# PC 45:2

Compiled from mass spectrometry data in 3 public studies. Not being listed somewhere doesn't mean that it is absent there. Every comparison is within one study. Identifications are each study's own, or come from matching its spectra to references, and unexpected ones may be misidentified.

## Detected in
- 22Rv1 cells (Homo sapiens) | 1 study
- MIA PaCa-2 cells (Homo sapiens) | 1 study
- frontal cortex (Homo sapiens) | 1 study